GPC1 (Glypican-1) in Bos taurus

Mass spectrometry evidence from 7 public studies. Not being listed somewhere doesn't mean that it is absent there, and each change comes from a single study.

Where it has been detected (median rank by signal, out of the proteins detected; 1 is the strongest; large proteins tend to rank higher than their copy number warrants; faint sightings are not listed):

• embryo; rank 320 of 1700 (1 study)
• rumen wall; rank 380 of 560 (1 study)
• myoblasts; rank 1300 of 4800 (1 study)
• testis; rank 2200 of 4400 (1 study)
• granulosa cells; rank 2800 of 4100 (1 study)

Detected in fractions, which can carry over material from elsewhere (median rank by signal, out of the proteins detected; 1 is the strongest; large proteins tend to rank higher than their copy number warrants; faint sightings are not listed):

• heart, mitochondria; rank 840 of 3500 (1 study)

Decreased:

• TNFα/IL-6/sIL-6R cytokines vs untreated, in culture medium of knee articular cartilage explants from 1-2-week-old calves: 6.1-fold (n=3)
• injury plus cytokines vs untreated, in culture medium of knee articular cartilage explants from 1-2-week-old calves: 4.2-fold (n=3)
• dexamethasone vs untreated, in culture medium of knee articular cartilage explants from 1-2-week-old calves: 13-fold (n=3)
• dexamethasone vs none, both after mechanical injury, in culture medium of knee articular cartilage explants from 1-2-week-old calves: 6.4-fold (n=3)
• blastocyst vs 8-12 cell stage, in pools of 4 in vivo-developed embryos from Holstein donor cows: 11-fold (n=4)